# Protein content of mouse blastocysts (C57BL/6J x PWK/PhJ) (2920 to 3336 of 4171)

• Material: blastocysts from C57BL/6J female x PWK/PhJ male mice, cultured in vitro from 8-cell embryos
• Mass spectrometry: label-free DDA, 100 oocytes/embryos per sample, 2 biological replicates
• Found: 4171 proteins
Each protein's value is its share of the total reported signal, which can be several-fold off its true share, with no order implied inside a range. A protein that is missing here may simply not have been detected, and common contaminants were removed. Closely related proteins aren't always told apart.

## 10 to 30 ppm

| Gene | Protein name |
| --- | --- |
| Actr10 | Actin-related protein 10 |
| Adam10 | Disintegrin and metalloproteinase domain-containing protein 10 |
| Adi1 | Acireductone dioxygenase |
| Aen | Apoptosis-enhancing nuclease |
| Afg3l1 | Mitochondrial inner membrane m-AAA protease component AFG3L1 |
| Alg1 | Chitobiosyldiphosphodolichol beta-mannosyltransferase |
| Alg5 | Dolichyl-phosphate beta-glucosyltransferase |
| Anapc7 | Anaphase-promoting complex subunit 7 |
| Anxa3 | Annexin A3 |
| Anxa4 | Annexin A4 |
| Arhgap8 | Rho GTPase-activating protein 8 |
| Atad2 | ATPase family AAA domain-containing protein 2 |
| Atl1 | Atlastin-1 |
| Atp13a1 | Endoplasmic reticulum transmembrane helix translocase |
| Atpaf1 | ATP synthase mitochondrial F1 complex assembly factor 1 |
| Aup1 | Lipid droplet-regulating VLDL assembly factor AUP1 |
| Bag1 | BAG family molecular chaperone regulator 1 |
| Baiap2l1 | BAR/IMD domain-containing adapter protein 2-like 1 |
| Brk1 | Protein BRICK1 |
| Cacul1 | CDK2-associated and cullin domain-containing protein 1 |
| Caprin2 | Caprin-2 |
| Carnmt1 | Carnosine N-methyltransferase |
| Casp3 | Caspase-3 |
| Cbr4 | 3-oxoacyl-[acyl-carrier-protein] reductase |
| Cc2d1a | Coiled-coil and C2 domain-containing protein 1A |
| Ccdc12 | Coiled-coil domain-containing protein 12 |
| Ccna2 | Cyclin-A2 |
| Cdc27 | Cell division cycle protein 27 homolog |
| Cdc34 | Ubiquitin-conjugating enzyme E2 R1 |
| Cdk2ap1 | Cyclin-dependent kinase 2-associated protein 1 |
| Chid1 | Chitinase domain-containing protein 1 |
| Chmp3 | Charged multivesicular body protein 3 |
| Clu | Clusterin |
| Cmas | N-acylneuraminate cytidylyltransferase |
| Cmss1 | Protein CMSS1 |
| Cnnm4 | Metal transporter CNNM4 |
| Commd7 | COMM domain-containing protein 7 |
| Commd9 | COMM domain-containing protein 9 |
| Cops9 | COP9 signalosome complex subunit 9 |
| Cpne1 | Copine-1 |
| Crocc | Rootletin |
| Csnk1a1 | Casein kinase I isoform alpha |
| Custos | Protein CUSTOS |
| Cyrib | CYFIP-related Rac1 interactor B |
| Dctn3 | Dynactin subunit 3 |
| Decr1 | 2,4-dienoyl-CoA reductase [(3E)-enoyl-CoA-producing], mitochondrial |
| Dhps | Deoxyhypusine synthase |
| Dhx30 | ATP-dependent RNA helicase DHX30 |
| Dnajb12 | DnaJ homolog subfamily B member 12 |
| Dnajc17 | DnaJ homolog subfamily C member 17 |
| Dr1 | Protein Dr1 |
| Eci2 | Enoyl-CoA delta isomerase 2 |
| Eloa | Elongin-A |
| Emc10 | ER membrane protein complex subunit 10 |
| Eml4 | Echinoderm microtubule-associated protein-like 4 |
| Ep400 | E1A-binding protein p400 |
| Ephb3/Ephb4 | Ephrin type-B receptor 3 |
| Ercc6l | DNA excision repair protein ERCC-6-like |
| Fmnl3 | Formin-like protein 3 |
| Fntb | Protein farnesyltransferase subunit beta |
| Gbe1 | 1,4-alpha-glucan-branching enzyme |
| Gemin2 | Gem-associated protein 2 |
| Ggt1 | Glutathione hydrolase 1 proenzyme |
| Gsta1/Gsta2 | Glutathione S-transferase A1 |
| Hdhd2 | Haloacid dehalogenase-like hydrolase domain-containing protein 2 |
| Helz | Probable helicase with zinc finger domain |
| Hexim1 | Protein HEXIM1 |
| Hk1 | Hexokinase-1 |
| Hsdl1 | Inactive hydroxysteroid dehydrogenase-like protein 1 |
| Hspa2 | Heat shock-related 70 kDa protein 2 |
| Htatip2 | Protein HTATIP2 |
| Ilkap | Integrin-linked kinase-associated serine/threonine phosphatase 2C |
| Ing5 | Inhibitor of growth protein 5 |
| IntS13 | Integrator complex subunit 13 |
| Ints5 | Integrator complex subunit 5 |
| Ireb2 | Iron-responsive element-binding protein 2 |
| Isca2 | Iron-sulfur cluster assembly 2 homolog, mitochondrial |
| Itsn1 | Intersectin-1 |
| Keap1 | Kelch-like ECH-associated protein 1 |
| Kif2c | Kinesin-like protein KIF2C |
| Krt19 | Keratin, type I cytoskeletal 19 |
| Kti12 | Protein KTI12 homolog |
| Lclat1 | Lysocardiolipin acyltransferase 1 |
| Ldhd | Probable D-lactate dehydrogenase, mitochondrial |
| Lias | Lipoyl synthase, mitochondrial |
| Lin28a | Protein lin-28 homolog A |
| Ltv1 | Protein LTV1 homolog |
| Map1s | Microtubule-associated protein 1S |
| Map2k6 | Dual specificity mitogen-activated protein kinase kinase 6 |
| Mapk14 | Mitogen-activated protein kinase 14 |
| Med25 | Mediator of RNA polymerase II transcription subunit 25 |
| Memo1 | Protein MEMO1 |
| Mon2 | Protein MON2 homolog |
| Mras | Ras-related protein M-Ras |
| Msra | Mitochondrial peptide methionine sulfoxide reductase |
| Mtfr1l | Mitochondrial fission regulator 1-like |
| Nacc1 | Nucleus accumbens-associated protein 1 |
| Ncoa5 | Nuclear receptor coactivator 5 |
| Ndufa7 | NADH dehydrogenase [ubiquinone] 1 alpha subcomplex subunit 7 |
| Ndufb8 | NADH dehydrogenase [ubiquinone] 1 beta subcomplex subunit 8, mitochondrial |
| Nfyc | Nuclear transcription factor Y subunit gamma |
| Ngly1 | Peptide-N(4)-(N-acetyl-beta-glucosaminyl)asparagine amidase |
| Nlrp4e | NACHT, LRR and PYD domains-containing protein 4E |
| Nmt2 | Glycylpeptide N-tetradecanoyltransferase 2 |
| Noc2l | Nucleolar complex protein 2 homolog |
| Nop10 | H/ACA ribonucleoprotein complex subunit 3 |
| Nsmce3 | Non-structural maintenance of chromosomes element 3 homolog |
| Nup188 | Nucleoporin NUP188 |
| Ocln | Occludin |
| Optn | Optineurin |
| Padi2 | Protein-arginine deiminase type-2 |
| Pcid2 | PCI domain-containing protein 2 |
| Pdcd2 | Programmed cell death protein 2 |
| Pds5b | Sister chromatid cohesion protein PDS5 homolog B |
| Pdxp | Chronophin |
| Pdzd11 | PDZ domain-containing protein 11 |
| Pex11b | Peroxisomal membrane protein 11B |
| Pias4 | E3 SUMO-protein ligase PIAS4 |
| Pigk | GPI-anchor transamidase |
| Pih1d1 | PIH1 domain-containing protein 1 |
| Pik3r4 | Phosphoinositide 3-kinase regulatory subunit 4 |
| Pld1 | Phospholipase D1 |
| Pomp | Proteasome maturation protein |
| Ppil4 | Peptidyl-prolyl cis-trans isomerase-like 4 |
| Ppp1r10 | Serine/threonine-protein phosphatase 1 regulatory subunit 10 |
| Prkrip1 | PRKR-interacting protein 1 |
| Prmt3 | Protein arginine N-methyltransferase 3 |
| Prp4k | Serine/threonine-protein kinase PRP4 homolog |
| Psen1 | Presenilin-1 |
| Psme2 | Proteasome activator complex subunit 2 |
| Psme4 | Proteasome activator complex subunit 4 |
| Q3U6N9 | UPF0488 protein C8orf33 homolog |
| Q91V76 | Ester hydrolase C11orf54 homolog |
| Rab4b | Ras-related protein Rab-4B |
| Rbbp5 | Retinoblastoma-binding protein 5 |
| Ripor1 | Rho family-interacting cell polarization regulator 1 |
| Rnf25 | E3 ubiquitin-protein ligase RNF25 |
| Rpl22l1 | Ribosomal protein eL22-like 1 |
| Rrp15 | RRP15-like protein |
| Rrp8 | Ribosomal RNA-processing protein 8 |
| Sardh | Sarcosine dehydrogenase, mitochondrial |
| Sdcbp | Syntenin-1 |
| Selenot | Thioredoxin reductase-like selenoprotein T |
| Serpinb1a | Leukocyte elastase inhibitor A |
| Slc25a22 | Mitochondrial glutamate carrier 1 |
| Slc28a3 | Solute carrier family 28 member 3 |
| Slc2a1 | Solute carrier family 2, facilitated glucose transporter member 1 |
| Slc35f2 | Solute carrier family 35 member F2 |
| Smap2 | Stromal membrane-associated protein 2 |
| Smc5 | Structural maintenance of chromosomes protein 5 |
| Smg1 | Serine/threonine-protein kinase SMG1 |
| Smn1 | Survival motor neuron protein |
| Snx4 | Sorting nexin-4 |
| Srgap2 | SLIT-ROBO Rho GTPase-activating protein 2 |
| Ss18 | Protein SSXT |
| Stx3 | Syntaxin-3 |
| Taco1 | Translational activator of cytochrome c oxidase 1 |
| Tbc1d10a | TBC1 domain family member 10A |
| Tbcd | Tubulin-specific chaperone D |
| Tbrg1 | Transforming growth factor beta regulator 1 |
| Tdp2 | Tyrosyl-DNA phosphodiesterase 2 |
| Tead4 | Transcriptional enhancer factor TEF-3 |
| Timm22 | Mitochondrial import inner membrane translocase subunit Tim22 |
| Tinagl1 | Tubulointerstitial nephritis antigen-like |
| Tk1 | Thymidine kinase, cytosolic |
| Tmco1 | Calcium load-activated calcium channel |
| Tmed5 | Transmembrane emp24 domain-containing protein 5 |
| Tmem209 | Transmembrane protein 209 |
| Top2b | DNA topoisomerase 2-beta |
| Trappc5 | Trafficking protein particle complex subunit 5 |
| Trip10 | Cdc42-interacting protein 4 |
| Ttc4 | Tetratricopeptide repeat protein 4 |
| Ttc9c | Tetratricopeptide repeat protein 9C |
| Ube4a | Ubiquitin conjugation factor E4 A |
| Ublcp1 | Ubiquitin-like domain-containing CTD phosphatase 1 |
| Ubqln4 | Ubiquilin-4 |
| Uqcc2 | Ubiquinol-cytochrome c reductase complex assembly factor 2 |
| Uqcc4 | Ubiquinol-cytochrome c reductase complex assembly factor 4 |
| Vhl | von Hippel-Lindau disease tumor suppressor |
| Vps52 | Vacuolar protein sorting-associated protein 52 homolog |
| Wdr53 | WD repeat-containing protein 53 |
| Wdr73 | Integrator complex assembly factor WDR73 |
| Xpo4 | Exportin-4 |
| Yes1 | Tyrosine-protein kinase Yes |
| Yrdc | Threonylcarbamoyl-AMP synthase |
| Zranb2 | Zinc finger Ran-binding domain-containing protein 2 |

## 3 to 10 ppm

| Gene | Description |
| --- | --- |
| Acbd6 | Acyl-CoA-binding domain-containing protein 6 |
| Acsf3 | Malonate--CoA ligase ACSF3, mitochondrial |
| Aftph | Aftiphilin |
| Agk | Acylglycerol kinase, mitochondrial |
| Alg2 | Alpha-1,3/1,6-mannosyltransferase ALG2 |
| Ankle2 | Ankyrin repeat and LEM domain-containing protein 2 |
| Ano10 | Anoctamin-10 |
| Arf4 | ADP-ribosylation factor 4 |
| Arfgap1 | ADP-ribosylation factor GTPase-activating protein 1 |
| Arhgef7 | Rho guanine nucleotide exchange factor 7 |
| Ark2n | Protein ARK2N |
| Arl15 | ADP-ribosylation factor-like protein 15 |
| As3mt | Arsenite methyltransferase |
| Atf1 | Cyclic AMP-dependent transcription factor ATF-1 |
| Babam1 | BRISC and BRCA1-A complex member 1 |
| Bacc1 | BPTF-associated chromatin complex component 1 |
| Bag5 | BAG family molecular chaperone regulator 5 |
| Bckdha | 2-oxoisovalerate dehydrogenase subunit alpha, mitochondrial |
| Bola3 | BolA-like protein 3 |
| Bsdc1 | BSD domain-containing protein 1 |
| Calb1 | Calbindin |
| Casp6 | Caspase-6 |
| Cbl | E3 ubiquitin-protein ligase CBL |
| Ccdc86 | Coiled-coil domain-containing protein 86 |
| Ccdc9 | Coiled-coil domain-containing protein 9 |
| Ccnt1 | Cyclin-T1 |
| Cdca5 | Sororin |
| Chd1 | Chromodomain-helicase-DNA-binding protein 1 |
| Chrac1 | Chromatin accessibility complex protein 1 |
| Chtf18 | Chromosome transmission fidelity protein 18 homolog |
| Cip2a | Protein CIP2A |
| Clcc1 | Chloride channel CLIC-like protein 1 |
| Cmtm7 | CKLF-like MARVEL transmembrane domain-containing protein 7 |
| Cnot10 | CCR4-NOT transcription complex subunit 10 |
| Cnot7 | CCR4-NOT transcription complex subunit 7 |
| Cnpy4 | Protein canopy homolog 4 |
| Colgalt1 | Procollagen galactosyltransferase 1 |
| Commd2 | COMM domain-containing protein 2 |
| Cpsf4 | Cleavage and polyadenylation specificity factor subunit 4 |
| Crlf3 | Cytokine receptor-like factor 3 |
| Cryzl1 | Quinone oxidoreductase-like protein 1 |
| Csnk1e/Csnk1d | Casein kinase I isoform epsilon |
| Ctps2 | CTP synthase 2 |
| Ctu2 | Cytoplasmic tRNA 2-thiolation protein 2 |
| Cyb5r1 | NADH-cytochrome b5 reductase 1 |
| Ddx10 | Probable ATP-dependent RNA helicase DDX10 |
| Dennd4c | DENN domain-containing protein 4C |
| Dgke | Diacylglycerol kinase epsilon |
| Dhrs1 | Dehydrogenase/reductase SDR family member 1 |
| Dhrs7b | Dehydrogenase/reductase SDR family member 7B |
| Dhx36 | ATP-dependent DNA/RNA helicase DHX36 |
| Dhx8 | ATP-dependent RNA helicase DHX8 |
| Dido1 | Death-inducer obliterator 1 |
| Dimt1 | Dimethyladenosine transferase |
| Dnajc10 | DnaJ homolog subfamily C member 10 |
| Dppa3 | Developmental pluripotency-associated protein 3 |
| Dsc2 | Desmocollin-2 |
| Dtx2 | Probable E3 ubiquitin-protein ligase DTX2 |
| Dusp12 | Dual specificity protein phosphatase 12 |
| Ehmt2 | Histone-lysine N-methyltransferase EHMT2 |
| Eif1ad | Probable RNA-binding protein EIF1AD |
| Elmod2 | ELMO domain-containing protein 2 |
| Emc4 | ER membrane protein complex subunit 4 |
| Ephx2 | Bifunctional epoxide hydrolase 2 |
| Ergic3 | Endoplasmic reticulum-Golgi intermediate compartment protein 3 |
| Erlec1 | Endoplasmic reticulum lectin 1 |
| Exoc1 | Exocyst complex component 1 |
| Exosc9 | Exosome complex component RRP45 |
| Fadd | FAS-associated death domain protein |
| Fam25a | Protein FAM25A |
| Fanci | Fanconi anemia group I protein homolog |
| Farp1 | FERM, ARHGEF and pleckstrin domain-containing protein 1 |
| Fsaf1 | 40S small subunit processome assembly factor 1 |
| Fth1 | Ferritin heavy chain |
| Ftl1 | Ferritin light chain 1 |
| Fto | Alpha-ketoglutarate-dependent dioxygenase FTO |
| Gale | UDP-glucose 4-epimerase |
| Gfm2 | Ribosome-releasing factor 2, mitochondrial |
| Gins2 | DNA replication complex GINS protein PSF2 |
| Gns | N-acetylglucosamine-6-sulfatase |
| Golm1 | Golgi membrane protein 1 |
| Haus4 | HAUS augmin-like complex subunit 4 |
| Haus5 | HAUS augmin-like complex subunit 5 |
| Hax1 | HCLS1-associated protein X-1 |
| Heatr5a | HEAT repeat-containing protein 5A |
| Herc4 | Probable E3 ubiquitin-protein ligase HERC4 |
| Hgh1 | Protein HGH1 homolog |
| Hmg20a | High mobility group protein 20A |
| Ilvbl | 2-hydroxyacyl-CoA lyase 2 |
| Ints9 | Integrator complex subunit 9 |
| Itgav | Integrin alpha-V |
| Kalrn | Kalirin |
| Kat7 | Histone acetyltransferase KAT7 |
| Kbtbd8 | Kelch repeat and BTB domain-containing protein 8 |
| Kiaa2013 | Uncharacterized protein KIAA2013 |
| Lage3 | EKC/KEOPS complex subunit Lage3 |
| Ldah | Lipid droplet-associated hydrolase |
| Ldha | L-lactate dehydrogenase A chain |
| Lemd3 | Inner nuclear membrane protein Man1 |
| Lims1 | LIM and senescent cell antigen-like-containing domain protein 1 |
| Lonp2 | Lon protease homolog 2, peroxisomal |
| Lpcat3 | Lysophospholipid acyltransferase 5 |
| Lrrfip2 | Leucine-rich repeat flightless-interacting protein 2 |
| Ltn1 | E3 ubiquitin-protein ligase listerin |
| Lyrm7 | Complex III assembly factor LYRM7 |
| Lztfl1 | Leucine zipper transcription factor-like protein 1 |
| Maea | E3 ubiquitin-protein transferase MAEA |
| Maip1 | m-AAA protease-interacting protein 1, mitochondrial |
| Man2b1 | Lysosomal alpha-mannosidase |
| Mbp | Myelin basic protein |
| Mcm3ap | Germinal-center associated nuclear protein |
| Med14 | Mediator of RNA polymerase II transcription subunit 14 |
| Med15 | Mediator of RNA polymerase II transcription subunit 15 |
| Med20 | Mediator of RNA polymerase II transcription subunit 20 |
| Med22 | Mediator of RNA polymerase II transcription subunit 22 |
| Med24 | Mediator of RNA polymerase II transcription subunit 24 |
| Mier3 | Mesoderm induction early response protein 3 |
| Mpdu1 | Mannose-P-dolichol utilization defect 1 protein |
| Mrpl13 | Large ribosomal subunit protein uL13m |
| Mrpl16 | Large ribosomal subunit protein uL16m |
| Mrpl21 | Large ribosomal subunit protein bL21m |
| Mrpl3 | Large ribosomal subunit protein uL3m |
| Mrpl43 | Large ribosomal subunit protein mL43 |
| Mrpl47 | Large ribosomal subunit protein uL29m |
| Mtch1 | Mitochondrial carrier homolog 1 |
| Mtmr7 | Phosphatidylinositol-3-phosphate phosphatase MTMR7 |
| Myadm | Myeloid-associated differentiation marker |
| Naa16 | N-alpha-acetyltransferase 16, NatA auxiliary subunit |
| Naa38 | N-alpha-acetyltransferase 38, NatC auxiliary subunit |
| Ncbp3 | Nuclear cap-binding protein subunit 3 |
| Ndufa12 | NADH dehydrogenase [ubiquinone] 1 alpha subcomplex subunit 12 |
| Ndufs5 | NADH dehydrogenase [ubiquinone] iron-sulfur protein 5 |
| Nisch | Nischarin |
| Nol11 | Nucleolar protein 11 |
| Npepl1 | Probable aminopeptidase NPEPL1 |
| Nr2c2ap | Nuclear receptor 2C2-associated protein |
| Nubpl | Iron-sulfur cluster transfer protein NUBPL |
| Nup42 | Nucleoporin NUP42 |
| Nxt1/Nxt2 | NTF2-related export protein 1 |
| Ogfod1 | Prolyl 3-hydroxylase OGFOD1 |
| Orc2 | Origin recognition complex subunit 2 |
| Os9 | Protein OS-9 |
| Parp2 | Poly [ADP-ribose] polymerase 2 |
| Parvb | Beta-parvin |
| Patl1 | Protein PAT1 homolog 1 |
| Pcbd2 | Pterin-4-alpha-carbinolamine dehydratase 2 |
| Pex3 | Peroxisomal biogenesis factor 3 |
| Pex6 | Peroxisomal ATPase PEX6 |
| Pinx1 | PIN2/TERF1-interacting telomerase inhibitor 1 |
| Plpp3 | Phospholipid phosphatase 3 |
| Pltp | Phospholipid transfer protein |
| Pole | DNA polymerase epsilon catalytic subunit A |
| Polr2j | DNA-directed RNA polymerase II subunit RPB11 |
| Ppip5k2 | Inositol hexakisphosphate and diphosphoinositol-pentakisphosphate kinase 2 |
| Ppm1h | Protein phosphatase 1H |
| Ppp1r18 | Phostensin |
| Ppp1r21 | Protein phosphatase 1 regulatory subunit 21 |
| Ppp1r9b | Neurabin-2 |
| Prpf38b | Pre-mRNA-splicing factor 38B |
| Prrc2b | Protein PRRC2B |
| Psme3ip1 | PSME3-interacting protein |
| Psmg4 | Proteasome assembly chaperone 4 |
| Ptgfrn | Prostaglandin F2 receptor negative regulator |
| Pus10 | tRNA pseudouridine synthase Pus10 |
| Pxk | PX domain-containing protein kinase-like protein |
| Q91Z58 | Uncharacterized protein C6orf132 homolog |
| Rab3gap2 | Rab3 GTPase-activating protein non-catalytic subunit |
| Ranbp10 | Ran-binding protein 10 |
| Rexo2 | Oligoribonuclease, mitochondrial |
| Rhoc | Rho-related GTP-binding protein RhoC |
| Rhpn2 | Rhophilin-2 |
| Rnf17 | RING finger protein 17 |
| Rpap1 | RNA polymerase II-associated protein 1 |
| Rpf1 | Ribosome production factor 1 |
| Rpp14 | Ribonuclease P protein subunit p14 |
| Rpp40 | Ribonuclease P protein subunit p40 |
| Rsrc2 | Arginine/serine-rich coiled-coil protein 2 |
| Rsu1 | Ras suppressor protein 1 |
| Sbno1 | Protein strawberry notch homolog 1 |
| Sccpdh | Saccharopine dehydrogenase-like oxidoreductase |
| Scfd2 | Sec1 family domain-containing protein 2 |
| Scly | Selenocysteine lyase |
| Sco1 | Protein SCO1 homolog, mitochondrial |
| Seh1l | Nucleoporin SEH1 |
| Sgpp1 | Sphingosine-1-phosphate phosphatase 1 |
| Sil1 | Nucleotide exchange factor SIL1 |
| Sirt5 | NAD-dependent protein deacylase sirtuin-5, mitochondrial |
| Ska3 | SKA complex subunit 3 |
| Slc27a4 | Long-chain fatty acid transport protein 4 |
| Slc38a4 | Sodium-coupled neutral amino acid transporter 4 |
| Slu7 | Pre-mRNA-splicing factor SLU7 |
| Slx9 | Ribosome biogenesis protein SLX9 homolog |
| Smad2 | Mothers against decapentaplegic homolog 2 |
| Smad4 | Mothers against decapentaplegic homolog 4 |
| Smg7 | Nonsense-mediated mRNA decay factor SMG7 |
| Snx30 | Sorting nexin-30 |
| Spcs1 | Signal peptidase complex subunit 1 |
| Spcs2 | Signal peptidase complex subunit 2 |
| Sphk2 | Sphingosine kinase 2 |
| Stau1 | Double-stranded RNA-binding protein Staufen homolog 1 |
| Strip1 | Striatin-interacting protein 1 |
| Stx17 | Syntaxin-17 |
| Stx18 | Syntaxin-18 |
| Syf2 | Pre-mRNA-splicing factor SYF2 |
| Taf10 | Transcription initiation factor TFIID subunit 10 |
| Tarbp2 | RISC-loading complex subunit TARBP2 |
| Thoc7 | THO complex subunit 7 homolog |
| Timm29 | Mitochondrial import inner membrane translocase subunit Tim29 |
| Tjp3 | Tight junction protein ZO-3 |
| Tmem165 | Putative divalent cation/proton antiporter TMEM165 |
| Tmem9 | Proton-transporting V-type ATPase complex assembly regulator TMEM9 |
| Tomm5 | Mitochondrial import receptor subunit TOM5 homolog |
| Tox4/Tox3 | TOX high mobility group box family member 4 |
| Triap1 | TP53-regulated inhibitor of apoptosis 1 |
| Triobp | TRIO and F-actin-binding protein |
| Trmt1 | tRNA (guanine(26)-N(2))-dimethyltransferase |
| Trmt10a | tRNA methyltransferase 10 homolog A |
| Tsr2 | Pre-rRNA-processing protein TSR2 homolog |
| Ttc27 | Tetratricopeptide repeat protein 27 |
| Tubgcp2 | Gamma-tubulin complex component 2 |
| Ufsp2 | Ufm1-specific protease 2 |
| Usp30 | Ubiquitin carboxyl-terminal hydrolase 30 |
| Vcpip1 | Deubiquitinating protein VCPIP1 |
| Virma | Protein virilizer homolog |
| Vps36 | Vacuolar protein-sorting-associated protein 36 |
| Vps37b | Vacuolar protein sorting-associated protein 37B |
| Wdr55 | WD repeat-containing protein 55 |
| Yipf5 | Protein YIPF5 |
| Ylpm1 | YLP motif-containing protein 1 |
| Ythdf1 | YTH domain-containing family protein 1 |
| Zc3h13 | Zinc finger CCCH domain-containing protein 13 |